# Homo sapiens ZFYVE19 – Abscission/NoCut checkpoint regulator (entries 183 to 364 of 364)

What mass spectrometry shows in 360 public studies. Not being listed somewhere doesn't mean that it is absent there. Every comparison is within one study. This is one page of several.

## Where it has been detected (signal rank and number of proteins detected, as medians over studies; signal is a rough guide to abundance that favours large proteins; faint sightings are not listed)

- VCaP cells [rank 3900 of 6300 (2 studies, 2800 to 4900)]
- HPAF-II cells [rank 3400 of 4900 (1 study)]
- MD55A3 cells [rank 4300 of 7700 (1 study)]
- foreskin fibroblasts [rank 4200 of 7200 (1 study)]
- HFFF-TERT fibroblasts (Homo sapiens with Human betaherpesvirus 5) [rank 4300 of 7800 (1 study)]
- medulloblastoma [rank 4500 of 8200 (1 study)]
- HFFF2 cells (Homo sapiens with Human betaherpesvirus 5) [rank 4100 of 6800 (1 study)]
- neural progenitor cells [rank 4300 of 7500 (2 studies, 3800 to 4800)]
- MDA-MB-468 cells [rank 4600 of 8800 (2 studies, 3800 to 5500)]
- LP-1 cells [rank 4500 of 8100 (1 study)]
- medulloblastoma tumor [rank 4500 of 8300 (1 study)]
- GAMG cells [rank 4300 of 7400 (1 study)]
- HEK293T cells [rank 4500 of 8300 (8 studies, middle half 4100 to 4800)]
- NCI-H292 cells [rank 3900 of 6000 (1 study)]
- 2-cell embryo [rank 3900 of 6100 (1 study)]
- exocrine pancreas [rank 4100 of 6700 (1 study)]
- Caco-2 cells (Homo sapiens with Severe acute respiratory syndrome coronavirus 2) [rank 4300 of 7400 (1 study)]
- MRC-5 cells [rank 3900 of 5900 (1 study)]
- KCNR cells [rank 4700 of 8700 (1 study)]
- microglia [rank 4300 of 7200 (1 study)]
- Caco-2 cells [rank 4400 of 7400 (1 study)]
- U-87 MG cells [rank 4500 of 7900 (2 studies, 4500 to 4600)]
- BT-549 cells [rank 4400 of 7200 (2 studies, 4000 to 4700)]
- MelJuSo cells [rank 4200 of 6700 (1 study)]
- A549-ACE2 cells (Homo sapiens with Severe acute respiratory syndrome-related coronavirus) [rank 3900 of 5700 (1 study)]
- osteosarcoma cells [rank 4300 of 7100 (1 study)]
- bone marrow mesenchymal stromal cells [rank 3900 of 5800 (1 study)]
- Huh7 cells (Homo sapiens with SARS coronavirus) [rank 4100 of 6500 (1 study)]
- HFFF2 cells [rank 4200 of 6700 (1 study)]
- Merkel cell carcinoma xenograft tumor (Homo sapiens with Mus musculus) [rank 5300 of 11000 (1 study)]
- UT-7 cells [rank 4000 of 5900 (1 study)]
- iPSC-derived myoblasts [rank 3900 of 5700 (1 study)]
- liver spheroids [rank 4000 of 5900 (1 study)]
- THP-1 cells [rank 4100 of 6100 (4 studies, 2700 to 4800)]
- iPSC-derived cardiomyocytes [rank 5500 of 11000 (1 study)]
- monocyte-derived macrophages [rank 4000 of 5700 (1 study)]
- Ewing sarcoma cells [rank 4500 of 7300 (1 study)]
- SW1990 cells [rank 4400 of 7000 (1 study)]
- mesenchymal stem cells [rank 4500 of 7500 (1 study)]
- AML cells [rank 4300 of 6600 (1 study)]
- mobilized peripheral blood CD34+ cells [rank 4800 of 8300 (1 study)]
- WM239A cells [rank 4500 of 7200 (1 study)]
- pancreatic islets [rank 4400 of 6900 (1 study)]
- SK-N-BE(2) cells [rank 4600 of 7600 (1 study)]
- osteoblasts [rank 4500 of 7100 (1 study)]
- MRC-5 cells (Homo sapiens with Simian adenovirus Y25 with Severe acute respiratory syndrome coronavirus 2) [rank 4100 of 5900 (1 study)]
- pericytes [rank 4300 of 6500 (1 study)]
- MV4-11 cells [rank 4600 of 7400 (3 studies, 4600 to 4900)]
- synovial membrane [rank 4500 of 7000 (1 study)]
- HCT116 cells [rank 4900 of 8300 (6 studies, 2900 to 7400)]
- LS180 cells [rank 5600 of 11000 (1 study)]
- SK-MEL-28 cells [rank 5600 of 11000 (1 study)]
- giant cell tumor of bone cells [rank 4600 of 7000 (1 study)]
- OCI-Ly1 cells [rank 4900 of 7900 (1 study)]
- TT cells [rank 5000 of 8100 (1 study)]
- LNCaP cells [rank 4900 of 7800 (2 studies, 4000 to 5800)]
- mesangial cells [rank 4600 of 6800 (1 study)]
- NCI-H1975 cells [rank 5000 of 7900 (1 study)]
- pancreatic neuroendocrine neoplasm [rank 4700 of 7000 (1 study)]
- kidney tubulointerstitium [rank 4600 of 6800 (1 study)]
- iPSC-derived astrocytes [rank 4700 of 6900 (2 studies, 4500 to 4900)]
- NCI-H929 cells [rank 5200 of 8500 (1 study)]
- embryoid bodies [rank 4800 of 7200 (1 study)]
- leukemic stem/progenitor cells [rank 5000 of 7800 (1 study)]
- 293T cells (Homo sapiens with Severe acute respiratory syndrome coronavirus 2) [rank 4900 of 7600 (1 study)]
- T-ALL cells [rank 4900 of 7500 (1 study)]
- HepG2 cells [rank 5200 of 8200 (7 studies, 2900 to 5400)]
- MEG-01 cells [rank 4900 of 7400 (1 study)]
- HEK293 cells [rank 5000 of 7700 (10 studies, middle half 4100 to 5400)]
- 293T cells [rank 5000 of 7600 (1 study)]
- JJN-3 cells [rank 5300 of 8400 (1 study)]
- Flp-In T-REx 293 cells [rank 5300 of 8300 (1 study)]
- gastric cancer cell lines [rank 5000 of 7500 (1 study)]
- Huh7 cells (Homo sapiens with Severe acute respiratory syndrome coronavirus 2) [rank 5100 of 7600 (1 study)]
- LM2 cells [rank 5000 of 7400 (1 study)]
- Huh7 cells [rank 5100 of 7600 (3 studies, 4700 to 5800)]
- iPSC-derived neural cells [rank 5400 of 8300 (1 study)]
- A431 cells [rank 5300 of 7900 (1 study)]
- iPSC-derived dopaminergic neurons [rank 5700 of 8800 (1 study)]
- PSN1 cells [rank 5800 of 8900 (1 study)]
- HT-1080 cells [rank 5700 of 8500 (2 studies, 5600 to 5900)]
- head and neck squamous cell carcinoma tumor [rank 6000 of 9200 (1 study)]
- HMC3 cells [rank 5700 of 8200 (1 study)]
- T-REx-293 cells [rank 6000 of 8900 (1 study)]

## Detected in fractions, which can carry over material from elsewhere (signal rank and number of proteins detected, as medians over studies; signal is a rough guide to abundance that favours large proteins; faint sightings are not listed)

- engineered vascular tissue, ECM-enriched extract (guanidine) [rank 1500 of 7800 (1 study)]
- engineered vascular tissue, soluble extract [rank 1700 of 8100 (1 study)]
- HEK293F cells, cytoplasm [rank 1600 of 5700 (1 study)]

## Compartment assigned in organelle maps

- cytosol [U2OS cells, NCI-H2009 cells, HEK293 cells, A549 cells]

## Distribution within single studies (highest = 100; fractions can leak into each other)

- haematopoietic and lymphoid cancer cell lines 100, autonomic ganglia cancer cell lines 88, prostate cancer cell lines 84, breast cancer cell lines 71, down to biliary tract cancer cell lines 31
- SK-BR-3 cells 100, HCC70 cells 84, MCF7 cells 76, LCC2 cells 72, down to BT-549 cells 56
- T47D cells 100, HCC1419 cells 80, SUM149PT cells 71, MCF7 cells 68, down to CAL-51 cells 56
- MDA-MB-453 cells 100, HCC1937 cells 53, SUM185PE cells 35, HCC1599 cells 33, down to HCC2157 cells 24
- HT-29 cells 100, RKO cells 66, induced pluripotent stem cells 43
- COG-LL-394h cells 100, MOLT-16 cells 97, COG-LL-332h cells 75, COG-LL-317 cells 71, down to 697 cells 34
- SK-N-AS cells 100, CAL-33 cells 95, Jurkat cells 59, HEK293T cells 27
- stromal vascular fraction 100, white adipose tissue 51, adipocytes 30
- SNU-387 cells 100, PH5CH hepatocytes 74, HuH-1 cells 62, HLF cells 55, down to Huh7 cells 16
- NCI-H2030 cells 100, SK-MEL-2 cells 84, SK-MEL-147 cells 74, MCF7 cells 71, down to BLM cells 35
- AsPC-1 cells 100, MIA PaCa-2 cells 31, SW1990 cells 30, PANC-1 cells 17, down to Panc 10.05 cells 6
- PH5CM-LTb1 cells 100, SNU-387 cells 92, PH5CH-LTm cells 90, PH5CH cells 68, down to Huh7 cells 15
- NCI-H1437 cells culture medium 100, NCI-H1975 cells culture medium 26, NCI-H23 cells culture medium 16

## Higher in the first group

- gemcitabine (20 nM, 24 h) vs untreated, in human A375 melanoma cells: 1.7× (n=3)
- term vs second trimester gestation, in extracellular vesicles isolated from human amniotic fluid: 3.7× (n=6)
- EBV infection (4 days) vs uninfected, in primary B cells isolated from human peripheral blood and cultured: 1.4× (n=3)
- EBV infection (7 days) vs uninfected, in primary B cells isolated from human peripheral blood and cultured: 1.4× (n=3)
- EBV infection (14 days) vs uninfected, in primary B cells isolated from human peripheral blood and cultured: 1.4× (n=3)
- SARS-CoV-2 infection (24 h) vs mock, in human Calu-3 cells: 1.4× (n=3)
- cortical organoids (IDMA medium) vs undifferentiated iPSCs, in 10-week cortical organoids differentiated from human induced pluripotent stem cells vs human induced pluripotent stem cells (UCLiOO017-A-1 line): 1.8× (n=3)
- 14 days of differentiation (PBS) vs undifferentiated, in human neural stem cells differentiated in culture for 14 days vs human neural stem cells in culture: 1.5× (n=3)
- embryoid bodies vs iPSCs, in embryoid bodies differentiated from human hi12 iPSCs vs human hi12 induced pluripotent stem cells: 1.4× (n=3)
- embryoid body differentiation vs undifferentiated stem cells, in embryoid bodies differentiated from human HS980 embryonic stem cells vs human HS980 embryonic stem cells: 1.6× (n=3)
- orthochromatic stage vs polychromatophilic stage, in FACS-sorted erythroid cells from in vitro differentiation of human CD34+ hematopoietic stem and progenitor cells: 1.6× (n=4)
- 5 µM FRB44 vs untreated, in patient-derived GNS166 glioma stem cells cultured as adherent neural stem cell cultures: 1.5× (n=4)
- MFN2 knockout vs wild type, in human HEK293 cells: 1.8× (n=5)
- HBO1 overexpression vs empty vector, in human HEK293T cells: quantified only in HBO1 overexpression (n=3)
- cysteine-free medium vs complete medium (24 h), in human HEK293T cells: 1.6× (n=4)
- day 2 vs day 0 of neuronal differentiation, in H9 human embryonic stem cells differentiating into induced neurons by NGN2 induction: 1.3× (n=2)
- day 4 vs day 0 of neuronal differentiation, in H9 human embryonic stem cells differentiating into induced neurons by NGN2 induction: 1.4× (n=2)
- day 6 vs day 0 of neuronal differentiation, in H9 human embryonic stem cells differentiating into induced neurons by NGN2 induction: 1.4× (n=2)
- day 8 vs day 0 of neuronal differentiation, in H9 human embryonic stem cells differentiating into induced neurons by NGN2 induction: 1.5× (n=2); this study has 2 more such comparisons
- iPSC 201B7 vs parental dermal fibroblasts, in human induced pluripotent stem cells 201B7 vs human dermal fibroblasts HDF1388 in culture: 1.7× (n=3)
- day 17 of differentiation vs day 0, in human induced pluripotent stem cells differentiated into keratinocytes in culture: 3.6× (n=5)
- day 10 of neuronal differentiation vs undifferentiated iPSCs, in human KOLF2.1J iPSCs differentiated into neurons in culture: 1.9× (n=5)
- day 14 of neuronal differentiation vs undifferentiated iPSCs, in human KOLF2.1J iPSCs differentiated into neurons in culture: 2.5× (n=5)
- day 21 of neuronal differentiation vs undifferentiated iPSCs, in human KOLF2.1J iPSCs differentiated into neurons in culture: 2.2× (n=5)
- day 28 of neuronal differentiation vs undifferentiated iPSCs, in human KOLF2.1J iPSCs differentiated into neurons in culture: 2.5× (n=5)
- TGF-β1 (10 days) vs untreated, in human MCF10A cells: 1.3× (n=2)
- STARD7 shRNA knockdown vs control shRNA, in human MCF7 breast cancer cells: 1.6× (n=3)
- heterozygous USP7 knockout vs wild type, undifferentiated, in human SH-SY5Y neuroblastoma cells: 1.7× (n=3)
- differentiated vs undifferentiated, wild type, in human SH-SY5Y neuroblastoma cells: 1.6× (n=3)
- 500 nM decitabine vs untreated, in human SKOV3-IP1 ovarian cancer cells: 1.8× (n=3)
- PMA-differentiated M0 macrophages vs undifferentiated THP-1 monocytes, in PMA-differentiated human THP-1 macrophages vs human THP-1 cells: 1.6× (n=3)
- temozolomide for 3 days vs untreated, in human U251 glioblastoma cells under continuous temozolomide treatment: 1.7× (n=5)
- temozolomide for 6 days vs untreated, in human U251 glioblastoma cells under continuous temozolomide treatment: 2× (n=5)
- temozolomide for 10 days vs untreated, in human U251 glioblastoma cells under continuous temozolomide treatment: 1.6× (n=5)

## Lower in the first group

- shRPL3 with RPL3L expression vs parental RPL3-expressing cells, both with doxycycline for 8 days, in human AC16 cardiomyocyte cell line cells: 1.6× (n=3)
- EBV infection (2 days) vs uninfected, in primary B cells isolated from human peripheral blood and cultured: 1.5× (n=3)
- conversion into adipocyte-like cells vs non-converted fibroblasts, in normal human dermal fibroblasts cultured in vitro: 4.3× (n=6)
- BRG1 knockout after 8 months vs early time point, in human HCT116 colorectal cancer cells: 1.3× (n=2)
- indisulam (24 h) vs DMSO, in human HCT116 cells: 1.7× (n=6)
- chronic heat stress 39 °C for 1 day vs 37 °C, wild type, in human HEK293T cells: 1.6× (n=3)
- Torin2 (24 h) vs DMSO, in human HMC3 microglial cells: 1.6× (n=3)
- Inflachromene (5 days) vs untreated, in proliferative early-passage human IMR90 lung fibroblasts: 1.6× (n=3)
- Ngn2-induced neurons (18 days) vs hiPSCs, in human hiPSC-derived Ngn2-induced neurons vs human hiPSCs: 13× (n=2)
- HSV-1 (MOI 0.1, 5 days) vs mock infection, in human iPSC-derived (KOLF2.1J) neurons differentiated for 21 days: 3.5× (n=3)
- HSV-1 (MOI 1, 5 days) vs mock infection, in human iPSC-derived (KOLF2.1J) neurons differentiated for 21 days: 5.7× (n=3)
- erdafitinib-resistant vs parental, in human JMSU1 bladder cancer cells: 1.9× (n=3)
- chronic BRAF-inhibitor resistant vs parental, both DMSO-treated, in human K029A melanoma cells: 1.6× (n=3)
- imatinib-resistant ImR vs parental K562, both drug-free, in human K562 chronic myeloid leukemia cells and their imatinib-resistant derivative ImR: 1.4× (n=4)
- LNCaP prostate cancer cells vs benign RWPE-1 cells, both in MEM, in human LNCaP prostate cancer cells vs human RWPE-1 benign prostate epithelial cells: 2.7× (n=3)
- actinomycin D (18 h) vs untreated, in human MDA-MB-231 breast cancer cells: 1.6× (n=5)
- FT709 (10 µM, 24 h) vs DMSO, in human MiaPaCa-2 pancreatic cancer cells: 1.8× (n=6)
- WEHI-092 (10 µM, 24 h) vs DMSO, in human MiaPaCa-2 pancreatic cancer cells: 1.6× (n=5)
- long-term zinc treatment vs untreated, in human PC-3 prostate cancer cells: 2.2× (n=3)
- palbociclib alone (enlarged) vs palbociclib plus Torin1 for 6 days, in human RPE1 cells arrested in G1 with palbociclib: 1.4× (n=3)
- retinoic acid then retinoic acid plus TPA in 10% FBS for 6 days vs undifferentiated, in human SH-SY5Y neuroblastoma cells: 3.2× (n=3)
- differentiation for 10 days vs undifferentiated, wild type, in human SH-SY5Y neuroblastoma cells: 1.6× (n=3)
- GPX1 shRNA knockdown vs non-targeting control shRNA, in human T-5H-FC#1 myxoid liposarcoma model cells transduced with lentiviral shRNA, grown as adherent monolayer cultures: 4.9× (n=3)
- TBXT-inhibiting DARPin D4 vs control DARPin E3_5, both with non-targeting sgRNA, in human UM-Chor1 chordoma cells expressing Cas9: 2.2× (n=3)
- TBXT-inhibiting DARPin D4 vs control DARPin E3_5, both with IGFBP3 knockout, in human UM-Chor1 chordoma cells expressing Cas9: 2.6× (n=3)

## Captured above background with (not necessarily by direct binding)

- GFP-VPS4a pull-down vs GFP control pull-down, in anti-GFP pull-downs from human U2OS cells: 16× (n=3)

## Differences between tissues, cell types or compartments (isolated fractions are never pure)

- primary adipocytes vs stromal vascular fraction, in Homo sapiens: 2.8× lower (n=7)
- nucleus vs cytosol, resting cells, in Homo sapiens CD4+ T cells: 3.2× lower (n=3)
- membrane/organelle fraction vs cytosol, resting cells, in Homo sapiens CD4+ T cells: 2.7× lower (n=3)
- nuclear fraction vs cytoplasmic fraction, in Homo sapiens HEK293F cells: quantified only in cytoplasm input (n=4)
- HepG2 cells vs PH5CH hepatocytes, in Homo sapiens: 2.3× lower (n=3)
- HLE cells vs PH5CH hepatocytes, in Homo sapiens: 1.6× lower (n=3)
- HT-29 cells vs iPSCs, in Homo sapiens: 2.3× higher (n=3)
- PC3 vs 22RV1 cells, both vehicle controls in full medium, in Homo sapiens: 2.3× lower (n=2)
- RKO cells vs iPSCs, in Homo sapiens: 1.6× higher (n=3)

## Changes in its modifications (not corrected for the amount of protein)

- S144 phosphorylation (Q96K21): cisplatin for 24 h vs untreated, V5-CT45 cells, in human OVCAR5 ovarian cancer cells: 1.6× lower (n=4)
- S144 phosphorylation (Q96K21): USP7 inhibitor (4 h) vs untreated, in human retinal pigment epithelial cells: 1.4× lower (n=2)
- S144 phosphorylation (Q96K21): okadaic acid vs untreated, in human retinal pigment epithelial cells: 1.4× lower (n=3)
- S354 phosphorylation (Q96K21): RICTOR shRNA vs scrambled shRNA, both not irradiated, in human ACHN kidney cancer cells with RICTOR shRNA vs human ACHN kidney cancer cells with scrambled shRNA: 1.8× lower (n=4)
- S354 phosphorylation (Q96K21): MRTX1257 (24 h) vs DMSO, in human MIA PaCa-2 pancreatic cancer cells: 1.5× higher (n=4)
- S354 phosphorylation (Q96K21): cisplatin for 24 h vs untreated, V5-CT45 cells, in human OVCAR5 ovarian cancer cells: 1.5× higher (n=4)
- S354 phosphorylation (Q96K21): DYRK1A(WT)-SFB overexpression vs parental, in human RPE-1 retinal pigment epithelial cells: 1.5× lower (n=4)
- S354 phosphorylation (Q96K21): kinase-dead DYRK1A(K188R)-SFB vs wild-type DYRK1A-SFB overexpression, in human RPE-1 retinal pigment epithelial cells: 1.6× higher (n=4)
- S354 phosphorylation (Q96K21): differentiated adipocytes (solvent) vs preadipocytes, in differentiated human SGBS adipocytes at day 12 vs human SGBS preadipocytes: 5.2× lower (n=4)
- S463 phosphorylation (Q96K21): calcium ionophore-derived EVs (30 min) vs PBS, in human HMEC-1 microvascular endothelial cells: 1.7× lower (n=3)
- S463 phosphorylation (Q96K21): cisplatin for 24 h vs untreated, V5-CT45 cells, in human OVCAR5 ovarian cancer cells: 2.1× lower (n=4)
- S463 phosphorylation (Q96K21): 2 µM rosiglitazone vs solvent control, in differentiated human SGBS adipocytes at day 12: 2.2× higher (n=4)